== Large ribosomal subunit protein uL18 (rplR) in Staphylococcus aureus ==

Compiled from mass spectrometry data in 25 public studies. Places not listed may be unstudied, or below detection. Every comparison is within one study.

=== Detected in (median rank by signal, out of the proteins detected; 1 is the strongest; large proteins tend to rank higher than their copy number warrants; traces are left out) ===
- cultured cells: rank 140 of 1300 (20 studies, middle half 69 to 290)

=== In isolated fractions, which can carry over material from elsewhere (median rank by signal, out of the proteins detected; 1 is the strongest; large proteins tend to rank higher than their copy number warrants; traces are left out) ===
- cultured cells, cell surface: rank 90 of 560 (1 study)
- cultured cells, culture medium: rank 140 of 500 (3 studies, 100 to 180)

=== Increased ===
- crizotinib (0.5x MIC, 2 h) vs untreated [S. aureus Newman cultured in TSB]: 1.7-fold (n=3)
- monensin-resistant mutant 2 vs susceptible parent strain [Staphylococcus aureus USA300 JE2 strains grown in Mueller-Hinton broth]: 1.4-fold (n=2)
- monensin-resistant mutant 4 vs susceptible parent strain [Staphylococcus aureus USA300 JE2 strains grown in Mueller-Hinton broth]: 1.4-fold (n=2)

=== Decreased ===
- SS1045B (0.5 uM, 18 h) vs DMSO vehicle [culture supernatant (secretome) of methicillin-resistant Staphylococcus aureus MRSA-1369 grown in chemically defined medium]: 1.4-fold (n=3)
- cefazolin (16 µg/mL) vs untreated [Staphylococcus aureus USA300 JE2 cultures in BHI broth]: 2.2-fold (n=3)
- growth on bovine serum vs growth on BHI [Staphylococcus aureus JE2 (MRSA) cultures grown on agar]: 3-fold (n=5)
- growth in milk vs growth on BHI [Staphylococcus aureus JE2 (MRSA) cultures grown on agar]: 3.8-fold (n=5)